## PA14_14900 (Ancillary SecYEG translocon subunit), Pseudomonas aeruginosa [A0A0H2ZE27]

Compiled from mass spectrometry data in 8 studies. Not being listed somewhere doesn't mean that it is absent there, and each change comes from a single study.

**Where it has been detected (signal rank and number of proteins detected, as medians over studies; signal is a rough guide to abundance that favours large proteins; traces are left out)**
• cultured cells	no. 710 of 2500 (8 studies, middle half 370 to 990)
• pellicle biofilm	no. 1100 of 1800 (1 study)

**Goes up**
• nutrient-replete growth vs 48 h nitrogen starvation, in Pseudomonas aeruginosa UCBPP-PA14 cells in MOPS minimal medium: 4.2x (n=4)